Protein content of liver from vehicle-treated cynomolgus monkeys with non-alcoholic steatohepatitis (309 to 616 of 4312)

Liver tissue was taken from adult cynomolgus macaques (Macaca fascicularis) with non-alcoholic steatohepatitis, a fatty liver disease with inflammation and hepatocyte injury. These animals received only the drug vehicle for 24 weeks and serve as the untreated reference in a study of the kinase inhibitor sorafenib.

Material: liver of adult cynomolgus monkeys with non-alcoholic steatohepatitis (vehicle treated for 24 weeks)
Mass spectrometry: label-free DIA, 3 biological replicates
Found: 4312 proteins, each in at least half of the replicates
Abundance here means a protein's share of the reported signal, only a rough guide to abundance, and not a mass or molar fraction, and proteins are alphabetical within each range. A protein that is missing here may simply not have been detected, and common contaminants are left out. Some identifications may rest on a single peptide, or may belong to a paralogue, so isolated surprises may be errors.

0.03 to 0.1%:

| id | protein name |
| --- | --- |
| A0A2K5U215 | Ribos_L4_asso_C domain-containing protein |
| A0A2K5U431 | Ribosomal protein |
| A0A2K5UF90 | Uncharacterized protein |
| A0A2K5UI70 | Sulfotransferase |
| A0A2K5UZN9 | Aldehyde dehydrogenase |
| A0A2K5VEP8 | Ribosomal_L2_C domain-containing protein |
| A0A2K5VTB4 | Aldedh domain-containing protein |
| A0A2K5VUH9 | Gal_mutarotas_2 domain-containing protein |
| A0A2K5W178 | 40S ribosomal protein S7 |
| A0A2K5W7C3 | Transaldolase |
| A0A2K5W7W8 | Aldo_ket_red domain-containing protein |
| A0A2K5W8S9 | Golgi SNAP receptor complex member 2 |
| A0A2K5WDC2 | Uncharacterized protein |
| A0A2K5WFP4 | Uncharacterized protein |
| A0A2K5WHI5 | Tropomyosin alpha-3 chain |
| A0A2K5WN01 | Uncharacterized protein |
| A0A2K5WTD9 | Glutamine amidotransferase class 1 domain containing 3 |
| ACADVL | Very long-chain-specific acyl-CoA dehydrogenase, mitochondrial |
| ADH6 | PKS_ER domain-containing protein |
| AGMAT | Uncharacterized protein |
| AGXT2 | Uncharacterized protein |
| APMAP | Str_synth domain-containing protein |
| ATP6 | ATP synthase subunit a |
| CFL1 | Cofilin-1 |
| COL6A3 | Uncharacterized protein |
| COMT | Uncharacterized protein |
| COX6A1 | Cytochrome c oxidase subunit 6A, mitochondrial |
| CYP2D17 | Cytochrome P450 2D17 |
| CYP3A5 | Uncharacterized protein |
| CYP4F45 | Cytochrome P450 4F45 |
| CYP8B1 | Cytochrome P450 family 8 subfamily B member 1 |
| DBI | ACB domain-containing protein |
| DPYSL3 | Amidohydro-rel domain-containing protein |
| DYNLL2 | Dynein light chain |
| EGM_00264 | Succinate dehydrogenase [ubiquinone] iron-sulfur subunit, mitochondrial |
| EGM_00466 | Proteasome subunit beta |
| EGM_01432 | 11-beta-hydroxysteroid dehydrogenase 1 |
| EGM_02549 | RNA helicase |
| EGM_02582 | SEC14 like lipid binding 2 |
| EGM_02953 | Alpha-2-macroglobulin |
| EGM_03607 | Keratan sulfate proteoglycan lumican |
| EGM_03835 | Short-chain specific acyl-CoA dehydrogenase, mitochondrial |
| EGM_04912 | Sepiapterin reductase |
| EGM_06225 | Succinate dehydrogenase [ubiquinone] cytochrome b small subunit |
| EGM_07034 | GTP:AMP phosphotransferase, mitochondrial |
| EGM_07293 | Mitochondrial 2-oxoglutarate/malate carrier protein |
| EGM_08298 | Carrier domain-containing protein |
| EGM_08862 | 40S ribosomal protein S25 |
| EGM_10555 | Acyl-coenzyme A oxidase |
| EGM_10682 | Mitochondrial carnitine/acylcarnitine carrier protein |
| EGM_11462 | 4-aminobutyrate aminotransferase, mitochondrial |
| EGM_12932 | Staphylococcal nuclease domain-containing protein |
| EGM_13097 | Amine oxidase |
| EGM_13275 | Acyl-coenzyme A thioesterase 13 |
| EGM_14286 | Phosphoglucomutase-2 |
| EGM_14302 | UDP-glucose 6-dehydrogenase |
| EGM_14705 | Microsomal glutathione S-transferase 2 |
| EGM_15030 | NAD(P) transhydrogenase, mitochondrial |
| EGM_15390 | small monomeric GTPase |
| EGM_15680 | Sidoreflexin |
| EGM_17517 | COX6C domain-containing protein |
| EGM_17760 | Aldo-keto reductase family 1 member C3 |
| EGM_18014 | Tetraspanin |
| EGM_18699 | Amine oxidase |
| EGM_19103 | T-plastin |
| EGM_19174 | Apoptosis-inducing factor 1, mitochondrial |
| EGM_20158 | Glutathione reductase |
| EGM_20493 | Large ribosomal subunit protein uL11 |
| EGM_20611 | Lipoyl-binding domain-containing protein |
| EGM_20643 | Ig-like domain-containing protein |
| FAHD2B | FAA_hydrolase domain-containing protein |
| FGA | Fibrinogen alpha chain |
| G7PRP9 | Thioredoxin |
| G7Q069 | S5 DRBM domain-containing protein |
| G8F3M1 | Macaca fascicularis brain cDNA clone: QorA-12578, similar to human ras homolog gene family, member A (RHOA), mRNA, RefSeq: NM_001664.1 |
| GAMT | Guanidinoacetate N-methyltransferase |
| GNB2L1 | Small ribosomal subunit protein RACK1 |
| GSTK1 | Glutathione S-transferase kappa |
| GSTT1 | Glutathione S-transferase T1 |
| GYS2 | Glycogen [starch] synthase |
| H6PD | Uncharacterized protein |
| HIP1 | Uncharacterized protein |
| HNRNPK | Heterogeneous nuclear ribonucleoprotein K |
| HSD17B11 | Estradiol 17-beta-dehydrogenase 11 |
| HSD17B8 | 17-beta hydroxysteroid dehydrogenase 8 |
| HSDL2 | SCP2 domain-containing protein |
| I7GKK0 | 40S ribosomal protein S4 |
| I7GMW7 | KH type-2 domain-containing protein |
| LAMA2 | Uncharacterized protein |
| LAMP1 | Uncharacterized protein |
| LSM8 | U6 snRNA-associated Sm-like protein LSm8 |
| Mafa-DRB1 | MHC class II antigen |
| MGST1 | Microsomal glutathione S-transferase 1 |
| MT2 | Metallothionein-2 |
| MTARC2 | MOSC domain-containing protein |
| MYH10 | Uncharacterized protein |
| MYL6 | Myosin light polypeptide 6 |
| OAT | Uncharacterized protein |
| PBLD | Uncharacterized protein |
| PCYT2 | Uncharacterized protein |
| PDIA4 | Protein disulfide-isomerase A4 |
| PGK1 | Phosphoglycerate kinase 1 |
| PI4K2A | Uncharacterized protein |
| PPA1 | Inorganic pyrophosphatase |
| PSAT1 | Phosphoserine aminotransferase |
| Q25QC0 | Macaca fascicularis brain cDNA clone: QbsB-10949, similar to human cytochrome c oxidase subunit IV isoform 1 (COX4I1), mRNA, RefSeq: NM_001861.2 |
| Q4R5Q2 | Brain cDNA, clone: QccE-10801, similar to human ATP synthase, H+ transporting, mitochondrial F0 complex,subunit b, isoform 1 (ATP5F1) |
| RAB6A | Uncharacterized protein |
| RAN | GTP-binding nuclear protein Ran |
| RAPGEF4 | Uncharacterized protein |
| REEP6 | Receptor expression-enhancing protein |
| RPL15 | Large ribosomal subunit protein eL15 |
| RPL22 | Large ribosomal subunit protein eL22 |
| RPL27A | Large ribosomal subunit protein uL15 |
| RPS11 | Small ribosomal subunit protein uS17 |
| RPS13 | Ribosomal_S13_N domain-containing protein |
| RPS14 | Uncharacterized protein |
| RPS20 | Small ribosomal subunit protein uS10 |
| RPSA | 40S ribosomal protein SA |
| SFN | 14_3_3 domain-containing protein |
| SFXN3 | Sidoreflexin |
| SHMT2 | Serine hydroxymethyltransferase |
| SLC22A1 | MFS domain-containing protein |
| SLC25A18 | Uncharacterized protein |
| SLC25A3 | Uncharacterized protein |
| SLC25A4 | Uncharacterized protein |
| SPTAN1 | Uncharacterized protein |
| SPTLC2 | Aminotran_1_2 domain-containing protein |
| STOM | PHB domain-containing protein |
| SUCLG1 | Succinate--CoA ligase |
| TGM2 | TGc domain-containing protein |
| TUBB4A | Tubulin beta-4A chain |
| TUBB4B | Tubulin beta chain |
| TXNDC5 | Uncharacterized protein |
| UGT2B23 | UDP-glucuronosyltransferase 2B23 |
| UQCRC1 | Macaca fascicularis brain cDNA clone: QmoA-10829, similar to human ubiquinol-cytochrome c reductase core protein I(UQCRC1), mRNA, RefSeq: NM_003365.2 |
| UROC1 | Uncharacterized protein |
| VCP | Uncharacterized protein |
| VDAC3 | Uncharacterized protein |
| WDR1 | WD_REPEATS_REGION domain-containing protein |
| XDH | Uncharacterized protein |

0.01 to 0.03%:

| id | protein name |
| --- | --- |
| A0A2K5TM61 | Ribosomal_L14e domain-containing protein |
| A0A2K5TU61 | Pyruvate carboxyltransferase domain-containing protein |
| A0A2K5U148 | RRM domain-containing protein |
| A0A2K5U1U7 | ATP synthase subunit d, mitochondrial |
| A0A2K5U3W6 | M20_dimer domain-containing protein |
| A0A2K5UKE4 | Ig-like domain-containing protein |
| A0A2K5UKQ8 | Alpha-carbonic anhydrase domain-containing protein |
| A0A2K5UZK6 | Cysteine dioxygenase |
| A0A2K5V008 | UDP-glucuronosyltransferase |
| A0A2K5V7Q9 | Aldedh domain-containing protein |
| A0A2K5V9R0 | 3-hydroxyisobutyrate dehydrogenase |
| A0A2K5VDT1 | Ribosomal_L28e domain-containing protein |
| A0A2K5VTV1 | small monomeric GTPase |
| A0A2K5VU85 | ADP-ribosylation factor 4 |
| A0A2K5W2K7 | Aspartyl aminopeptidase |
| A0A2K5W7C7 | PKS_ER domain-containing protein |
| A0A2K5W7X4 | Aldo_ket_red domain-containing protein |
| A0A2K5W9R2 | Phosphoglycerate mutase |
| A0A2K5WBS2 | Glutaryl-CoA dehydrogenase, mitochondrial |
| A0A2K5WEE6 | Succinyl-CoA:3-ketoacid-coenzyme A transferase |
| A0A2K5WN81 | CN hydrolase domain-containing protein |
| A0A2K5X3Q7 | S5 DRBM domain-containing protein |
| ACO2 | Aconitate hydratase, mitochondrial |
| AK4 | Adenylate kinase 4, mitochondrial |
| AKR1C8P | Aldo_ket_red domain-containing protein |
| ALDH5A1 | Succinate-semialdehyde dehydrogenase |
| ALKBH6 | Fe2OG dioxygenase domain-containing protein |
| ANXA5 | Annexin A5 |
| APOB | Vitellogenin domain-containing protein |
| APOC1B | Apolipoprotein C-I, basic form |
| ARF1 | ADP-ribosylation factor 1 |
| ARPC4 | Actin-related protein 2/3 complex subunit 4 |
| ASL | Argininosuccinate lyase |
| ATP5F1D | ATP-synt_DE_N domain-containing protein |
| BICD2 | Uncharacterized protein |
| BID | Uncharacterized protein |
| BPHL | AB hydrolase-1 domain-containing protein |
| CAPZA1 | F-actin-capping protein subunit alpha |
| CARS | Cysteine--tRNA ligase, cytoplasmic |
| CAT | Catalase |
| CCT8 | T-complex protein 1 subunit theta |
| CMPK1 | UMP-CMP kinase |
| CORO1B | Coronin |
| COX6B1 | Cytochrome c oxidase subunit 6B1 |
| CPT2 | Carnitine O-palmitoyltransferase 2, mitochondrial |
| CS | Citrate synthase, mitochondrial |
| CSAD | Uncharacterized protein |
| CUTA | Uncharacterized protein |
| CYB5R3 | NADH-cytochrome b5 reductase |
| CYP2E1 | Cytochrome P450 2E1 |
| DDAH1 | Uncharacterized protein |
| DPYS | Amidohydro-rel domain-containing protein |
| EEF1G | Elongation factor 1-gamma |
| EGM_00250 | Up-regulated during skeletal muscle growth protein 5 |
| EGM_00283 | NADP-dependent oxidoreductase domain-containing protein |
| EGM_00652 | Enoyl-CoA hydratase domain-containing protein 2, mitochondrial |
| EGM_01268 | Coatomer subunit alpha |
| EGM_01929 | ATP synthase subunit epsilon, mitochondrial |
| EGM_02433 | Citrate transport protein |
| EGM_03059 | Solute carrier organic anion transporter family member |
| EGM_03366 | Sulfite oxidase, mitochondrial |
| EGM_03588 | Plug_translocon domain-containing protein |
| EGM_04240 | NADH-ubiquinone oxidoreductase 75 kDa subunit, mitochondrial |
| EGM_04408 | RNB domain-containing protein |
| EGM_04425 | UDP-glucuronosyltransferase |
| EGM_04676 | Glucokinase regulatory protein |
| EGM_05033 | Cytochrome c oxidase subunit 5B, mitochondrial |
| EGM_05444 | 40S ribosomal protein S30 |
| EGM_06123 | DUF1907 domain-containing protein |
| EGM_06643 | 60S ribosomal protein L35 |
| EGM_06800 | Endoplasmic reticulum resident protein 44 |
| EGM_07322 | Thioredoxin-like protein 5 |
| EGM_07340 | Asialoglycoprotein receptor 1 |
| EGM_07432 | Protein SCO1-like protein, mitochondrial |
| EGM_07462 | Polyubiquitin-C |
| EGM_08426 | Solute carrier family 25 member 15 |
| EGM_09529 | Cytochrome b-c1 complex subunit Rieske, mitochondrial |
| EGM_09550 | Xaa-Pro dipeptidase |
| EGM_10416 | Protein disulfide-isomerase A5 |
| EGM_10585 | Glucose-methanol-choline oxidoreductase N-terminal domain-containing protein |
| EGM_11105 | VWFA domain-containing protein |
| EGM_11534 | Acyl-coenzyme A synthetase ACSM5, mitochondrial |
| EGM_11536 | Acyl-coenzyme A synthetase ACSM1, mitochondrial |
| EGM_12136 | Cystathionine beta-synthase |
| EGM_12817 | Platelet glycoprotein 4 |
| EGM_14262 | Cytosolic beta-glucosidase |
| EGM_14434 | Vitamin D-binding protein |
| EGM_14763 | Fibrinogen C-terminal domain-containing protein |
| EGM_15399 | Core histone macro-H2A |
| EGM_15706 | L-type lectin-like domain-containing protein |
| EGM_15738 | Calnexin |
| EGM_16189 | Proteasome subunit alpha type |
| EGM_16208 | Fumarylacetoacetase |
| EGM_16540 | PX domain-containing protein |
| EGM_17231 | Endoplasmic reticulum lipid raft-associated protein 2 |
| EGM_17397 | Beta-lactamase-like protein 2 |
| EGM_17526 | 14_3_3 domain-containing protein |
| EGM_18714 | Regucalcin |
| EGM_19325 | B-cell receptor-associated protein |
| EGM_20210 | 3-oxoacyl-[acyl-carrier-protein] reductase |
| EGM_20443 | Ig-like domain-containing protein |
| ELOA | Large ribosomal subunit protein uL5 |
| ELP4 | Uncharacterized protein |
| ESYT1 | Uncharacterized protein |
| FCGR2B | Fc-gamma receptor 2B |
| FKBP2 | Peptidylprolyl isomerase |
| FLNB | Uncharacterized protein |
| FN1 | Uncharacterized protein |
| G7P346 | 40S ribosomal protein S12 |
| G7PMU0 | Large ribosomal subunit protein eL31 |
| G7Q1A5 | RETREG1-3/ARL6IP-like N-terminal reticulon-homology domain-containing protein |
| GGH | Folate gamma-glutamyl hydrolase |
| GLUL | Glutamine synthetase |
| GPI | Glucose-6-phosphate isomerase |
| HINT1 | HIT domain-containing protein |
| I7G299 | Macaca fascicularis brain cDNA clone: QbsB-10843, similar to human ribosomal protein S10 (RPS10), mRNA, RefSeq: NM_001014.2 |
| I7G2H7 | Macaca fascicularis brain cDNA clone: QmoA-10850, similar to human voltage-dependent anion channel 1 (VDAC1), mRNA, RefSeq: NM_003374.1 |
| I7GA13 | Macaca fascicularis brain cDNA clone: QorA-13833, similar to human aldehyde dehydrogenase 9 family, member A1 (ALDH9A1), mRNA, RefSeq: NM_000696.2 |
| I7GAE9 | S5A_REDUCTASE domain-containing protein |
| I7GHC1 | Macaca fascicularis brain cDNA clone: QmoA-12303, similar to human heat shock 70kDa protein 1A (HSPA1A), mRNA, RefSeq: NM_005345.4 |
| I7GIT8 | Macaca fascicularis brain cDNA clone: QflA-22539, similar to human peroxisomal long-chain acyl-coA thioesterase (ZAP128), mRNA, RefSeq: NM_006821.3 |
| IGH | Rearranged Ig variable region VDJ |
| LMNA | Lamin A/C |
| LRRC59 | Uncharacterized protein |
| MYL12A | Uncharacterized protein |
| NADK2 | NAD kinase 2, mitochondrial |
| NAPRT | Nicotinate phosphoribosyltransferase |
| NAXE | NAD(P)H-hydrate epimerase |
| NDUFA4 | Cytochrome c oxidase subunit NDUFA4 |
| NDUFB6 | Uncharacterized protein |
| NDUFS1 | NADH-ubiquinone oxidoreductase 75 kDa subunit, mitochondrial |
| PABPC1 | Polyadenylate-binding protein |
| PCYOX1 | Prenylcysteine oxidase |
| PKLR | Pyruvate kinase |
| PLG | Plasminogen |
| PPIF | Peptidyl-prolyl cis-trans isomerase |
| PSAP | Prosaposin |
| PSMA1 | Proteasome subunit alpha type-1 |
| PSME1 | Proteasome activator complex subunit 1 |
| PSME2 | Uncharacterized protein |
| PSME4 | Uncharacterized protein |
| PTGES3 | Prostaglandin E synthase 3 |
| QPRT | Nicotinate-nucleotide pyrophosphorylase [carboxylating] |
| RAP1A | Uncharacterized protein |
| RBP4 | Retinol-binding protein |
| RNH1 | Uncharacterized protein |
| RPL13 | 60S ribosomal protein L13 |
| RPL18 | Large ribosomal subunit protein eL18 |
| RPL19 | Large ribosomal subunit protein eL19 |
| RPL26 | Large ribosomal subunit protein uL24 |
| RPL32 | Large ribosomal subunit protein eL32 |
| RPL7A | Large ribosomal subunit protein eL8 |
| RPL9 | Large ribosomal subunit protein uL6 |
| RPLP1 | Large ribosomal subunit protein P1 |
| RPS21 | 40S ribosomal protein S21 |
| RPS3A | 40S ribosomal protein S3a |
| RPS8 | Small ribosomal subunit protein eS8 |
| S100A8 | Protein S100 |
| SARS1 | Serine--tRNA ligase, cytoplasmic |
| SCLY | Aminotran_5 domain-containing protein |
| SLC25A10 | Uncharacterized protein |
| TIGAR | Uncharacterized protein |
| TKT | Transketolase |
| TUFM | Elongation factor Tu |
| UBE2N | Ubiquitin-conjugating enzyme E2 N |
| UGT2B9 | UDP-glucuronosyltransferase 2B9 |
| VDAC2 | Macaca fascicularis brain cDNA clone: QorA-10692, similar to human voltage-dependent anion channel 2 (VDAC2), mRNA, RefSeq: NM_003375.2 |